== Vitis vinifera VIT_11s0016g01340 Stress-response A/B barrel domain-containing protein ==

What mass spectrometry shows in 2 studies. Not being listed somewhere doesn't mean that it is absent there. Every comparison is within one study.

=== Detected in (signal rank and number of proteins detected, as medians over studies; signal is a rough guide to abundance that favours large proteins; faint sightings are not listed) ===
leaf petiole [rank 290 of 3900 (1 study)]
leaf petiole (Vitis vinifera with Grapevine red blotch virus) [rank 330 of 4000 (1 study)]
leaf (Vitis vinifera with Grapevine red blotch virus) [rank 390 of 3000 (1 study)]
leaf [rank 390 of 2900 (1 study)]
young leaf (Vitis vinifera with Grapevine red blotch virus) [rank 360 of 2400 (1 study)]
young leaf [rank 390 of 2400 (1 study)]
berry mesocarp [rank 830 of 1400 (1 study)]

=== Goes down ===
berry mesocarp of Niagara Rosada grapevine | veraison vs pre-veraison | 1.7x (n=3)
berry mesocarp of Niagara Rosada grapevine | post-veraison vs pre-veraison | 2.1x (n=3)